## Mus musculus Serine/threonine-protein phosphatase 5 (Ppp5c) (entries 1 to 190 of 380)

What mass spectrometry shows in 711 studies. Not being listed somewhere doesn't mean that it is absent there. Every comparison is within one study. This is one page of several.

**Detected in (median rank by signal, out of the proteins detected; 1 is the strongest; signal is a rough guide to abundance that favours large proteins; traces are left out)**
- round spermatids: #440 of 6100 (2 studies, 320 to 550)
- NSC-34 cells: #470 of 6300 (1 study)
- testis: #480 of 5200 (9 studies, middle half 420 to 600)
- mini-oocytes: #530 of 6000 (1 study)
- N9 microglia: #570 of 6300 (1 study)
- spinal cord neural stem cells: #530 of 5400 (1 study)
- B16 cells: #580 of 5600 (1 study)
- prefrontal cortex: #610 of 5600 (4 studies, 430 to 960)
- E0771 cells: #700 of 6000 (1 study)
- Hoxb8-FL cells: #460 of 2600 (1 study)
- cortical astrocytes: #740 of 6500 (1 study)
- lymph node T cells: #780 of 7000 (1 study)
- spinal cord stem cell cultures: #650 of 4900 (1 study)
- hippocampal graft (Homo sapiens with Mus musculus): #850 of 7600 (1 study)
- muscle: #600 of 3500 (3 studies, 540 to 670)
- thalamus: #740 of 5200 (2 studies, 690 to 800)
- fetal liver HSPCs: #660 of 3800 (1 study)
- peripheral nerve: #590 of 2900 (1 study)
- B16-F10 cells: #960 of 7400 (1 study)
- cultured hippocampal neurons: #750 of 4400 (1 study)
- corpus callosum: #810 of 5100 (2 studies, 560 to 1100)
- bone marrow inflammatory monocytes: #930 of 6700 (1 study)
- activated splenocytes: #820 of 5000 (1 study)
- cerebral cortex: #780 of 4500 (15 studies, middle half 610 to 1000)
- ventral tegmental area: #670 of 3200 (1 study)
- activated CD4+ T cells: #800 of 4600 (2 studies, 710 to 890)
- intestinal epithelial cells: #1000 of 7300 (1 study)
- hippocampus: #770 of 4200 (45 studies, middle half 600 to 1000)
- diaphragm: #940 of 6100 (1 study)
- blood progenitor cells: #1100 of 8300 (1 study)
- induced regulatory T cells: #770 of 3800 (1 study)
- forebrain: #860 of 4700 (2 studies, 800 to 920)
- primary neurons: #1200 of 9200 (1 study)
- lens fiber cells: #630 of 2300 (1 study)
- cortical cultures (Mus musculus with Human alphaherpesvirus 1): #840 of 4100 (1 study)
- germinal vesicle oocytes: #810 of 3800 (2 studies, 780 to 840)
- frontal cortex: #870 of 4200 (3 studies, 810 to 970)
- brain: #890 of 4400 (46 studies, middle half 650 to 1300)
- midbrain: #960 of 5100 (1 study)
- full-grown oocytes: #760 of 3200 (2 studies, 650 to 880)
- posterior presomitic mesoderm: #1200 of 7400 (1 study)
- anterior presomitic mesoderm: #1200 of 7500 (1 study)
- cortex: #700 of 2500 (5 studies, 290 to 1000)
- somites: #1200 of 7500 (1 study)
- cortico-hippocampal neurons: #860 of 3800 (1 study)
- striatum: #980 of 4900 (10 studies, middle half 750 to 1100)
- cancer-associated fibroblasts: #1000 of 5500 (1 study)
- morula: #700 of 2400 (4 studies, 530 to 1500)
- ML-1 cells: #1200 of 7000 (1 study)
- lung tumor: #1000 of 5000 (2 studies, 960 to 1000)
- reticulocytes: #640 of 2000 (1 study)
- hypothalamus: #900 of 3900 (9 studies, middle half 780 to 1200)
- neural retina: #1100 of 6200 (2 studies, 1100 to 1200)
- alveolar type 2 cells: #890 of 3700 (1 study)
- LLC cells: #1100 of 5500 (1 study)
- rectus femoris muscle: #770 of 2700 (1 study)
- spinal cord macrophages: #1400 of 8400 (1 study)
- RAW264.7 cells (Mus musculus with Streptococcus suis): #800 of 2800 (1 study)
- soleus muscle: #980 of 4200 (7 studies, 560 to 2300)
- astrocytes: #1300 of 6800 (2 studies, 1000 to 1500)
- 2-cell embryo: #650 of 1800 (2 studies, 650 to 660)
- heart left ventricle: #1000 of 4600 (4 studies, 930 to 1500)
- spinal cord: #900 of 3400 (4 studies, 670 to 1400)
- immortalized bone marrow-derived macrophages: #1000 of 4400 (5 studies, 660 to 1200)
- podocytes: #1400 of 7400 (1 study)
- 4-cell embryo: #650 of 1700 (4 studies, 440 to 1400)
- CD8+ T cells: #1300 of 6500 (15 studies, middle half 980 to 1800)
- activated T cells: #760 of 2300 (1 study)
- 8-cell embryo: #690 of 1900 (4 studies, 460 to 1400)
- oocytes and preimplantation embryos: #820 of 2600 (1 study)
- IMG microglial cells: #1400 of 7700 (2 studies, 1300 to 1500)
- cerebellum: #960 of 3600 (11 studies, middle half 730 to 1100)
- olfactory bulb: #970 of 3600 (3 studies, 820 to 1100)
- T cells: #1300 of 6100 (3 studies, 1000 to 1400)
- embryo head: #1400 of 7400 (1 study)
- immortalized macrophages: #960 of 3400 (2 studies, 460 to 1500)
- LM3 cells: #1200 of 5800 (1 study)
- Th2 cells: #1400 of 7200 (2 studies)
- retinal progenitor cells: #1200 of 4700 (1 study)
- B cells: #1300 of 6000 (3 studies, 1100 to 1400)
- 1-cell embryo: #760 of 2000 (2 studies)
- cortical neurons (Mus musculus with West Nile virus): #1200 of 4800 (1 study)
- Purkinje cells: #880 of 2600 (1 study)
- motor cortex: #780 of 2100 (1 study)
- cardiomyocytes: #1100 of 3900 (2 studies)
- dentate gyrus: #1100 of 3800 (2 studies, 1000 to 1100)
- Neuro-2a cells: #1400 of 6900 (3 studies, 1100 to 2100)
- retina: #1200 of 4400 (13 studies, middle half 1000 to 1400)
- lens: #970 of 3100 (2 studies, 920 to 1000)
- gastruloids: #1200 of 5000 (1 study)
- synovial fluid cells: #990 of 3100 (1 study)
- dorsal root ganglion: #1600 of 7900 (3 studies, 1100 to 1900)
- cytotoxic T cells: #1400 of 6600 (5 studies, 1200 to 1500)
- spermatocytes: #1500 of 7000 (1 study)
- iKras PDAC cells: #1300 of 5100 (1 study)
- preCFU-E bone marrow progenitors: #1200 of 4400 (1 study)
- NCU10K cells: #1100 of 3600 (1 study)
- medial prefrontal cortex: #900 of 2400 (1 study)
- liver endothelial cells: #1200 of 4100 (1 study)
- head: #1400 of 5800 (1 study)
- mammary tumor cells: #970 of 2700 (1 study)
- CD4+ T cells: #1600 of 7100 (7 studies, 770 to 1900)
- T-cell blasts: #1200 of 4100 (1 study)
- thoracic aorta: #1700 of 7900 (1 study)
- Hepa 1-6 cells: #1500 of 6100 (2 studies, 1000 to 1900)
- MPC3 cells: #950 of 2500 (1 study)
- extensor digitorum longus muscle: #1100 of 3400 (2 studies, 940 to 1300)
- cortical cultures: #1200 of 4200 (1 study)
- cortical neurons: #1400 of 5200 (8 studies, middle half 1200 to 1800)
- metaphase II oocytes: #780 of 1600 (1 study)
- bEnd.3 cells: #1400 of 5300 (2 studies)
- lung neutrophils: #1200 of 4000 (2 studies, 1200 to 1300)
- pericytes: #1400 of 5000 (1 study)
- neuroblastoma tumor: #1800 of 8200 (2 studies, 1500 to 2000)
- BV-2 cells: #1500 of 6100 (4 studies, 1200 to 1900)
- nucleus accumbens: #800 of 1700 (4 studies, 660 to 960)
- brainstem: #1400 of 5000 (2 studies)
- microglia: #1500 of 6000 (9 studies, middle half 1400 to 1700)
- MutuDC cells: #1600 of 6400 (1 study)
- pancreatic cancer organoids: #1400 of 5100 (1 study)
- oocytes: #890 of 2000 (7 studies, 530 to 1700)
- skin fibroblasts: #1400 of 5400 (1 study)
- distal colon: #1500 of 6000 (1 study)
- spermatogonia: #1500 of 5900 (2 studies, 1200 to 1900)
- neocortex: #1400 of 5100 (1 study)
- lung: #1500 of 5800 (17 studies, middle half 1200 to 2400)
- embryonic stem cells: #1400 of 5000 (23 studies, middle half 1100 to 2100)
- neural stem cells: #1300 of 4000 (3 studies, 1100 to 2000)
- preMegE bone marrow progenitors: #1300 of 4200 (1 study)
- cultured microglia: #1700 of 7000 (1 study)
- hippocampal neurons: #1700 of 7300 (2 studies, 1700 to 1800)
- intestine: #1600 of 6000 (4 studies, 370 to 4400)
- CGR8 cells: #1600 of 6000 (1 study)
- liver sinusoidal endothelial cells: #1700 of 6500 (1 study)
- lung adenocarcinoma cells: #1500 of 5500 (1 study)
- AML cells: #1500 of 5600 (1 study)
- lung fibroblasts: #1700 of 7100 (1 study)
- heart infarct border zone: #1100 of 2900 (1 study)
- left ventricle: #1400 of 4700 (6 studies, 1000 to 2000)
- nucleus pulposus: #1400 of 4300 (1 study)
- right ventricle: #1500 of 4800 (4 studies, 1100 to 2000)
- jejunum: #1400 of 4500 (4 studies, 540 to 2400)
- caudate putamen: #810 of 1500 (1 study)
- muscle stem cells: #1600 of 5900 (2 studies, 610 to 2600)
- bone marrow pro/pre-B cells: #1400 of 4200 (1 study)
- MH22a cells: #1700 of 6300 (1 study)
- proximal colon: #1600 of 5900 (1 study)
- small intestine: #1700 of 6000 (2 studies, 1400 to 1900)
- Pfa1 cells: #1400 of 4100 (1 study)
- blood basophils: #1300 of 3700 (1 study)
- skeletal muscle: #1300 of 3600 (13 studies, middle half 890 to 1600)
- medial forebrain bundle: #820 of 1500 (1 study)
- embryo: #1600 of 5400 (2 studies, 1400 to 1800)
- activated B cells: #1900 of 7800 (2 studies, 1400 to 2400)
- J774A.1 cells: #1700 of 5900 (1 study)
- GT1-7 cells: #1300 of 3700 (1 study)
- CLU177 cells: #1400 of 4100 (1 study)
- ventral mesencephalon: #830 of 1500 (1 study)
- sperm: #1400 of 4200 (3 studies, 1200 to 1600)
- Paneth cells (Mus musculus with Salmonella enterica): #1500 of 4600 (1 study)
- bone marrow-derived macrophages: #1400 of 4300 (12 studies, middle half 1100 to 1900)
- MII oocytes: #1600 of 5200 (3 studies, 800 to 2300)
- naive CD8+ T cells: #1500 of 4700 (2 studies, 1100 to 1900)
- heart: #1400 of 4000 (28 studies, middle half 1100 to 1800)
- hippocampal CA pyramidal cell layer: #1300 of 3800 (1 study)
- NIH-3T3 cells: #1500 of 4900 (7 studies, 1000 to 3200)
- Paneth cells: #1500 of 4600 (1 study)
- Th17 cells: #1500 of 4600 (2 studies, 1100 to 1900)
- Hoxb8-derived macrophages: #1600 of 5100 (2 studies, 1400 to 1800)
- spleen: #1800 of 6300 (12 studies, middle half 1500 to 2300)
- epididymal white adipose tissue: #1600 of 5500 (4 studies, 760 to 2900)
- late 2-cell embryo: #1600 of 5200 (2 studies, 1500 to 1800)
- tenocytes: #1800 of 6200 (1 study)
- brown adipose tissue: #1500 of 4600 (9 studies, middle half 1300 to 2100)
- osteoclasts: #1300 of 3400 (1 study)
- leukemia stem cells: #1700 of 6100 (2 studies, 1400 to 2100)
- subcutaneous adipose tissue: #2100 of 8700 (1 study)
- spleen B cells: #1800 of 5900 (2 studies, 1500 to 2000)
- Ba/F3 cells: #1600 of 4900 (3 studies, 1600 to 2100)
- dentate gyrus granule cell layer: #1400 of 3700 (1 study)
- left atrium: #1700 of 5300 (2 studies, 1200 to 2100)
- cerebrospinal fluid: #1000 of 1900 (3 studies, 870 to 1400)
- visceral adipose tissue: #2200 of 8700 (1 study)
- ileum: #1800 of 6100 (1 study)
- neural progenitor cells: #1600 of 4600 (2 studies, 1400 to 1700)
- muscle satellite cells: #1200 of 2700 (1 study)
- sublingual gland: #1500 of 3900 (1 study)
- kidney: #1800 of 5500 (22 studies, middle half 1500 to 2100)
- RAW264.7 cells: #1700 of 5300 (3 studies, 1200 to 1800)
- colon epithelial cells: #1800 of 5800 (4 studies, 1600 to 2200)